Title: Glyceraldehyde-3-phosphate dehydrogenase GAPDH2 (TGGT1_269190) in Toxoplasma gondii [S7WDK9]

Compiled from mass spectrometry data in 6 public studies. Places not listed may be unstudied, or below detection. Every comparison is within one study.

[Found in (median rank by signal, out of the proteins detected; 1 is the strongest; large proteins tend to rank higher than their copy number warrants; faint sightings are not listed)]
• tachyzoites  rank 59 of 4400 (3 studies, 39 to 140)
• cultured cells  rank 230 of 2600 (1 study)

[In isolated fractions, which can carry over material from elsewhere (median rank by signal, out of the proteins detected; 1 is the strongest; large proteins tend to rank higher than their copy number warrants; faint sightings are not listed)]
• tachyzoites, cytoskeleton  rank 200 of 980 (1 study)

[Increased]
• Toxoplasma gondii infection vs uninfected, in cultured human cells: quantified only in infected (n=6)